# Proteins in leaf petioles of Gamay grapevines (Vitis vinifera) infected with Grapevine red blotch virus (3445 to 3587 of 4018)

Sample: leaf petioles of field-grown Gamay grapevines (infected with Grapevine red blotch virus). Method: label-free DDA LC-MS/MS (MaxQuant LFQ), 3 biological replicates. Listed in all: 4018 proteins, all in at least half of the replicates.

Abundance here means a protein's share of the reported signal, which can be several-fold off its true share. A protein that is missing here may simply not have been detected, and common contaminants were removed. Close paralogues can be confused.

| Rank | Symbol | Protein id | Protein name | Amount (ppm) | Seen in |
| --- | --- | --- | --- | --- | --- |
| 3445 | VIT_11s0016g02620 | F6HGS1 | histone acetyltransferase | 7 | 3/3 |
| 3446 | VIT_03s0091g00720 | D7SXR3 | RING-type domain-containing protein | 7 | 3/3 |
| 3447 | VITISV_018158 | A5ADG7 | THO complex subunit 7A | 7 | 3/3 |
| 3448 | VIT_11s0052g00770 | F6GXH6 | Serine carboxypeptidase-like 18 | 7 | 3/3 |
| 3449 | VIT_14s0108g01390 | D7SXH7 | RING-type E3 ubiquitin transferase | 7 | 3/3 |
| 3450 | VIT_18s0001g13610 | E0CPI5 | 1-acylglycerol-3-phosphate O-acyltransferase | 7 | 3/3 |
| 3451 | VIT_18s0122g00010 | D7UDJ6 | Peroxisomal nicotinamide adenine dinucleotide carrier | 7 | 3/3 |
| 3452 | VIT_06s0004g03840 | F6GTV5 | GH18 domain-containing protein | 7 | 3/3 |
| 3453 | VIT_05s0020g04480 | F6HDW1 | Pyruvate kinase | 7 | 2/3 |
| 3454 | VIT_11s0016g00170 | F6HGY7 | SEC7 domain-containing protein | 7 | 3/3 |
| 3455 | VIT_17s0000g03270 | D7SJ31 | Dipeptide epimerase | 7 | 3/3 |
| 3456 | VITISV_043788 | A5AK38 | Splicing factor 3B subunit 3 | 7 | 3/3 |
| 3457 | VIT_14s0030g01610 | D7TUN8 | CMP/dCMP-type deaminase domain-containing protein | 6.9 | 3/3 |
| 3458 | VIT_03s0091g01010 | D7SXP0 | LIM zinc-binding domain-containing protein | 6.9 | 3/3 |
| 3459 | VIT_07s0005g01810 | D7U2L4 | Agenet domain-containing protein | 6.9 | 3/3 |
| 3460 | VIT_13s0067g02560 | D7T4E9 | GATA-type transcription activator N-terminal domain-containing protein | 6.9 | 3/3 |
| 3461 | VIT_08s0007g04020 | F6HKG8 | AT-hook motif nuclear-localized protein | 6.9 | 3/3 |
| 3462 | VITISV_028791 | A5BX88 | Alkyl transferase | 6.9 | 2/3 |
| 3463 | VIT_05s0049g00200 | D7SZA9 | HR-like lesion-inducer | 6.9 | 3/3 |
| 3464 | VIT_06s0004g02770 | F6GU12 | Serine/threonine-protein phosphatase 6 regulatory subunit 3 | 6.9 | 3/3 |
| 3465 | VIT_02s0033g01330 | D7U3Z9 | ACB domain-containing protein | 6.9 | 3/3 |
| 3466 | VIT_18s0072g01110 | D7SR86 | Gibberellin-regulated protein 9 | 6.9 | 3/3 |
| 3467 | VIT_02s0025g04750 | F6HUJ6 | Glyoxylate/hydroxypyruvate reductase HPR3 | 6.9 | 3/3 |
| 3468 | VIT_03s0038g02430 | D7U551 | Histone-binding protein RBBP4-like N-terminal domain-containing protein | 6.9 | 3/3 |
| 3469 | VITISV_028794 | A5AVH4 | Uncharacterized protein | 6.8 | 2/3 |
| 3470 | VIT_18s0001g02440 | E0CR46 | Aldehyde dehydrogenase | 6.8 | 3/3 |
| 3471 | VITISV_019972 | A5ACS5 | Reverse transcriptase domain-containing protein | 6.8 | 2/3 |
| 3472 | VIT_05s0020g03430 | F6HDQ1 | Imidazoleglycerol-phosphate dehydratase | 6.8 | 3/3 |
| 3473 | VIT_01s0011g05710 | D7T8L4 | Vacuolar protein 14 C-terminal Fig4-binding domain-containing protein | 6.8 | 3/3 |
| 3474 | VIT_18s0001g13400 | A5AN32 | Cysteine protease RD19A | 6.8 | 3/3 |
| 3475 | VIT_01s0244g00140 | F6HWQ2 | aspartate kinase | 6.8 | 3/3 |
| 3476 | VITISV_026769 | A5ASR5 | AAA+ ATPase domain-containing protein | 6.8 | 3/3 |
| 3477 | VIT_01s0182g00070 | A5AEB0 | 26S proteasome non-ATPase regulatory subunit 11-like | 6.8 | 3/3 |
| 3478 | VIT_04s0008g00450 | D7STJ2 | Uncharacterized protein | 6.8 | 3/3 |
| 3479 | VIT_09s0054g01770 | F6GYH4 | Protein HIGH CHLOROPHYLL FLUORESCENCE PHENOTYPE 173, chloroplastic | 6.7 | 3/3 |
| 3480 | VIT_13s0064g00730 | D7T325 | Actin-related protein 7 | 6.7 | 3/3 |
| 3481 | VIT_06s0009g02300 | D7T1C8 | cysteine desulfurase | 6.7 | 3/3 |
| 3482 | VIT_11s0016g04270 | D7TBS1 | AB hydrolase-1 domain-containing protein | 6.7 | 3/3 |
| 3483 | VITISV_038780 | A5BB13 | PROP1-like PPR domain-containing protein | 6.7 | 3/3 |
| 3484 | VITISV_014258 | A5BIX9 | RING-type E3 ubiquitin transferase | 6.7 | 3/3 |
| 3485 | VIT_19s0090g00810 | F6HEQ3 | Glutamine amidotransferase domain-containing protein | 6.7 | 3/3 |
| 3486 | VITISV_023634 | A5C8N6 | 7,8-dihydroneopterin aldolase | 6.7 | 3/3 |
| 3487 | VIT_01s0010g00920 | F6HGG3 | Uncharacterized protein | 6.6 | 3/3 |
| 3488 | VIT_00s0301g00040 | F6GYX8 | Uncharacterized protein | 6.6 | 3/3 |
| 3489 | VIT_19s0177g00210 | D7T0B4 | Thioredoxin domain-containing protein | 6.6 | 3/3 |
| 3490 | VIT_12s0034g00130 | F6H992 | Glycosyltransferase | 6.6 | 2/3 |
| 3491 | VITISV_001623 | A5AE78 | Sialyltransferase-like protein 2 | 6.6 | 3/3 |
| 3492 | VIT_03s0063g02300 | D7TPZ3 | ATP-dependent Clp protease proteolytic subunit | 6.6 | 2/3 |
| 3493 | ltm1 | D7TBI1 | dolichyl-diphosphooligosaccharide--protein glycotransferase | 6.6 | 3/3 |
| 3494 | VIT_08s0032g00840 | A5BUI1 | Sucrose-phosphatase | 6.6 | 3/3 |
| 3495 | VIT_17s0000g02280 | D7SJC2 | ERAD-associated E3 ubiquitin-protein ligase component HRD3A | 6.6 | 3/3 |
| 3496 | VIT_08s0032g01150 | F6I3K6 | t-SNARE coiled-coil homology domain-containing protein | 6.6 | 3/3 |
| 3497 | VIT_00s0153g00050 | F6HJH8 | glutathione transferase | 6.6 | 3/3 |
| 3498 | VIT_09s0002g01910 | F6HY06 | Myosin-17 | 6.6 | 3/3 |
| 3499 | VIT_15s0021g02450 | D7SLS6 | Elongation factor G, mitochondrial | 6.5 | 3/3 |
| 3500 | VIT_07s0005g02430 | D7U2S2 | ABC1 atypical kinase-like domain-containing protein | 6.5 | 3/3 |
| 3501 | VIT_07s0005g04900 | F6HZU3 | Protein LOW PSII ACCUMULATION 1, chloroplastic | 6.5 | 3/3 |
| 3502 | VIT_06s0061g01170 | D7SN66 | AP-2 complex subunit alpha | 6.5 | 3/3 |
| 3503 | VIT_16s0098g01760 | E0CV55 | PP2A regulatory subunit TAP46 | 6.5 | 3/3 |
| 3504 | VIT_17s0000g08520 | F6GSM7 | Pantothenate kinase 2 | 6.5 | 3/3 |
| 3505 | VIT_08s0040g01630 | F6HR38 | Translin | 6.5 | 3/3 |
| 3506 | VIT_18s0089g00920 | F6GVY4 | RRM domain-containing protein | 6.5 | 3/3 |
| 3507 | VIT_02s0025g01170 | F6HUS2 | NAB domain-containing protein | 6.5 | 3/3 |
| 3508 | VIT_19s0014g03190 | E0CSP2 | Fiber protein Fb34 | 6.5 | 2/3 |
| 3509 | VIT_19s0093g00150 | F6HR72 | glutathione transferase | 6.5 | 3/3 |
| 3510 | VIT_13s0067g03530 | F6HC24 | CN hydrolase domain-containing protein | 6.5 | 3/3 |
| 3511 | VIT_00s1674g00010 | F6HWY6 | phosphoglycolate phosphatase | 6.4 | 3/3 |
| 3512 | VIT_07s0031g01910 | F6H4C1 | Uncharacterized protein | 6.4 | 3/3 |
| 3513 | VIT_18s0001g04190 | E0CRD7 | GrpE protein homolog | 6.4 | 3/3 |
| 3514 | VIT_14s0036g00430 | E0CUD5 | Hexosyltransferase | 6.4 | 2/3 |
| 3515 | VIT_17s0000g03820 | F6GTK2 | Uncharacterized protein | 6.4 | 3/3 |
| 3516 | VIT_11s0016g00550 | F6HGM3 | Uncharacterized protein | 6.4 | 3/3 |
| 3517 | VIT_04s0023g01900 | F6GWV7 | AAA+ ATPase domain-containing protein | 6.4 | 3/3 |
| 3518 | VIT_08s0040g00440 | D7TQ49 | Serine hydrolase domain-containing protein | 6.4 | 3/3 |
| 3519 | VIT_07s0130g00030 | F6HGI0 | Knottins-like domain-containing protein | 6.4 | 3/3 |
| 3520 | VIT_06s0004g03970 | D7SKM9 | E3 UFM1-protein ligase 1-like | 6.4 | 3/3 |
| 3521 | PLDdelta | A0A0K1R0X4 | Phospholipase D | 6.4 | 3/3 |
| 3522 | VIT_05s0020g03910 | F6HDT1 | Cell wall hydroxyproline-rich glycoprotein | 6.4 | 3/3 |
| 3523 | VITISV_027349 | A5AXF8 | Uncharacterized protein | 6.3 | 2/3 |
| 3524 | VITISV_006537 | A5BJZ6 | DUF7148 domain-containing protein | 6.3 | 2/3 |
| 3525 | VIT_14s0006g01540 | F6HSL2 | Uncharacterized protein | 6.3 | 2/3 |
| 3526 | VIT_05s0020g03920 | D7T726 | Uncharacterized protein | 6.3 | 3/3 |
| 3527 | VIT_07s0185g00170 | D7TR93 | Methyltransferase domain-containing protein | 6.3 | 3/3 |
| 3528 | VIT_17s0000g04670 | D7SIR0 | non-specific serine/threonine protein kinase | 6.3 | 2/3 |
| 3529 | VIT_05s0077g00740 | F6H713 | Prefoldin subunit 3 | 6.2 | 3/3 |
| 3530 | VIT_07s0005g00210 | D7U270 | Thiamine pyrophosphokinase | 6.2 | 3/3 |
| 3531 | VIT_07s0005g04480 | F6HZR8 | Tyrosine decarboxylase 1 | 6.2 | 2/3 |
| 3532 | VIT_07s0031g01210 | F6H4N5 | SAP domain-containing protein | 6.2 | 3/3 |
| 3533 | VIT_19s0014g03350 | F6H280 | Peptidyl-prolyl cis-trans isomerase CYP38-like PsbQ-like domain-containing protein | 6.2 | 3/3 |
| 3534 | VITISV_033383 | A5AHA6 | TCP domain-containing protein | 6.2 | 3/3 |
| 3535 | VIT_04s0023g03160 | D7SP16 | Uncharacterized protein | 6.2 | 3/3 |
| 3536 | VIT_00s0131g00340 | F6HB55 | Annexin D4 | 6.2 | 3/3 |
| 3537 | VIT_15s0048g01980 | D7U7I9 | PCI domain-containing protein | 6.2 | 3/3 |
| 3538 | VIT_05s0051g00580 | F6HS55 | Inosine triphosphate pyrophosphatase | 6.2 | 2/3 |
| 3539 | VIT_17s0000g04630 | D7SIR4 | phenylalanine--tRNA ligase | 6.2 | 3/3 |
| 3540 | VIT_01s0137g00730 | D7SMB6 | GDSL esterase/lipase | 6.1 | 2/3 |
| 3541 | VIT_18s0001g13530 | E0CPH9 | SH3 domain-containing protein | 6.1 | 3/3 |
| 3542 | VIT_05s0077g01470 | D7SY69 | COBRA C-terminal domain-containing protein | 6.1 | 2/3 |
| 3543 | VIT_13s0019g05380 | D7TM13 | Uncharacterized protein | 6.1 | 3/3 |
| 3544 | VIT_10s0116g01650 | F6H7K9 | adenylyl-sulfate reductase (glutathione) | 6.1 | 3/3 |
| 3545 | VIT_19s0085g00720 | D7T0T9 | 3-deoxy-8-phosphooctulonate synthase | 6.1 | 3/3 |
| 3546 | VIT_13s0019g03600 | D7TMF3 | Transcription factor CBF/NF-Y/archaeal histone domain-containing protein | 6.1 | 3/3 |
| 3547 | VIT_00s0868g00010 | D7TRY0 | Glabrous enhancer-binding protein-like DBD domain-containing protein | 6.1 | 3/3 |
| 3548 | VIT_18s0001g12250 | E0CQ27 | COP9 signalosome complex subunit 4 | 6.1 | 3/3 |
| 3549 | VIT_00s0187g00040 | F6HRK8 | Cysteine proteinase inhibitor | 6.1 | 3/3 |
| 3550 | VIT_00s0199g00270 | D7SST4 | Serine hydrolase domain-containing protein | 6.1 | 3/3 |
| 3551 | VIT_04s0008g02100 | F6H2T5 | Smr domain-containing protein | 6.1 | 3/3 |
| 3552 | VIT_13s0019g01240 | A5BXV1 | Actin-1 | 6.1 | 2/3 |
| 3553 | VIT_11s0016g02120 | D7TB70 | Translation machinery-associated protein 22 | 6 | 3/3 |
| 3554 | VITISV_018156 | A5ADG5 | UBA domain-containing protein | 6 | 3/3 |
| 3555 | VIT_18s0122g00880 | D7UDD6 | Outer envelope pore protein 21, chloroplastic | 6 | 3/3 |
| 3556 | VIT_16s0039g02200 | F6HEG3 | RING-type E3 ubiquitin transferase | 6 | 3/3 |
| 3557 | VITISV_033665 | A5BKF4 | Uncharacterized protein | 6 | 2/3 |
| 3558 | VIT_11s0065g00170 | F6H9P0 | SBP-type domain-containing protein | 6 | 2/3 |
| 3559 | VIT_18s0072g00080 | D7SRG1 | Sugar phosphate transporter domain-containing protein | 6 | 3/3 |
| 3560 | VIT_02s0012g01090 | F6HTA5 | Smr domain-containing protein | 6 | 3/3 |
| 3561 | VIT_08s0056g00010 | D7TKV1 | serine--tRNA ligase | 6 | 3/3 |
| 3562 | VIT_13s0067g01780 | F6HC60 | Multiple inositol polyphosphate phosphatase 1 | 5.9 | 3/3 |
| 3563 | VITISV_037833 | A5BQL5 | Carbonic anhydrase | 5.9 | 3/3 |
| 3564 | VIT_08s0056g00690 | F6HMU3 | UBP1-associated protein 2A | 5.9 | 3/3 |
| 3565 | VIT_08s0007g05400 | D7TIM9 | Uncharacterized protein | 5.9 | 3/3 |
| 3566 | VIT_10s0042g00150 | A5BBT9 | Prefoldin subunit 5 | 5.9 | 3/3 |
| 3567 | VITISV_037832 | A5BQL4 | Phosphoglucan phosphatase LSF1, chloroplastic | 5.9 | 2/3 |
| 3568 | VIT_01s0011g06330 | D7T8F7 | 65-kDa microtubule-associated protein 6 | 5.9 | 3/3 |
| 3569 | VITISV_004401 | A5BMJ0 | Adenylosuccinate lyase | 5.9 | 3/3 |
| 3570 | VITISV_017853 | A5BDM6 | Histone-binding protein RBBP4-like N-terminal domain-containing protein | 5.8 | 2/3 |
| 3571 | VIT_02s0025g04630 | D7TW93 | Homeobox protein HD1 | 5.8 | 3/3 |
| 3572 | VIT_15s0048g02080 | D7U7H9 | SRP54-type proteins GTP-binding domain-containing protein | 5.8 | 3/3 |
| 3573 | VIT_18s0041g01860 | D7U934 | AIG1-type G domain-containing protein | 5.8 | 3/3 |
| 3574 | VITISV_029294 | A5B5J3 | UDP-N-acetylglucosamine--dolichyl-phosphate N-acetylglucosaminephosphotransferase | 5.8 | 3/3 |
| 3575 | VIT_02s0025g02150 | D7TVM2 | Glutamine-dependent NAD(+) synthetase | 5.8 | 2/3 |
| 3576 | VIT_17s0000g04640 | A5AWM2 | H/ACA ribonucleoprotein complex subunit 2 | 5.8 | 3/3 |
| 3577 | VIT_15s0107g00310 | F6I1R7 | EF-hand domain-containing protein | 5.8 | 3/3 |
| 3578 | VIT_06s0004g00500 | F6GUN0 | TOG domain-containing protein | 5.7 | 3/3 |
| 3579 | VIT_18s0001g01270 | F6H0F4 | Methyltransferase PMT26 | 5.7 | 2/3 |
| 3580 | VIT_08s0007g03240 | D7TJ76 | Carbonic anhydrase | 5.7 | 3/3 |
| 3581 | VIT_14s0068g01150 | D7SVI0 | Sialyltransferase-like protein 1 | 5.7 | 3/3 |
| 3582 | VITISV_004660 | A5ATM5 | Uncharacterized protein | 5.7 | 3/3 |
| 3583 | VIT_10s0003g03280 | F6HLR4 | alpha-1,2-Mannosidase | 5.7 | 3/3 |
| 3584 | VIT_12s0055g00180 | F6H1Q6 | Glycosyltransferase | 5.7 | 3/3 |
| 3585 | VIT_13s0019g04860 | D7TM51 | Protein MEF2BNB-like | 5.7 | 3/3 |
| 3586 | VIT_09s0054g00720 | D7SS20 | Uncharacterized protein | 5.7 | 3/3 |
| 3587 | VIT_08s0007g08940 | D7THT1 | Nuclear pore protein | 5.7 | 2/3 |